== sept8a (Septin-8-A), Danio rerio [Q642H3] ==

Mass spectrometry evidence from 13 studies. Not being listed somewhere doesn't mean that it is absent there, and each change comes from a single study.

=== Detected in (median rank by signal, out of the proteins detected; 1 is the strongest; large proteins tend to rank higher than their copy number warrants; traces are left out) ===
* sperm — no. 180 of 4700 (1 study)
* retina — no. 180 of 1300 (1 study)
* PAC2 cells — no. 680 of 6400 (1 study)
* testis — no. 340 of 1100 (1 study)
* endothelial cells — no. 650 of 2000 (1 study)
* larva — no. 1000 of 3700 (2 studies, 770 to 1300)
* atrium — no. 1300 of 5300 (1 study)
* ventricle — no. 1200 of 5000 (1 study)
* liver — no. 1300 of 5200 (1 study)
* eye — no. 1100 of 2700 (1 study)
* embryo — no. 2200 of 5700 (2 studies, 2100 to 2300)
* larval trunk — no. 2200 of 5700 (1 study)